Title: Triticum aestivum LOC123119080 Lipoxygenase

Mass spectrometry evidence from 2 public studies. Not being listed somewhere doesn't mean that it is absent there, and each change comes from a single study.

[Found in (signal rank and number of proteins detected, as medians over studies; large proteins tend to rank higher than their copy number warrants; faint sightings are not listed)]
leaf  no. 1300 of 4100 (1 study)

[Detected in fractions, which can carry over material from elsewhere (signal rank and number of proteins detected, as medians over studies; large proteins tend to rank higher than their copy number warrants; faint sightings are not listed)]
leaf, chloroplasts  no. 130 of 550 (1 study)

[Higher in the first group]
drought (20% PEG-6000, 8 days) vs control, in leaves of hydroponically grown wheat seedlings (cultivar Leningradskaya 6): 1.3-fold (n=3)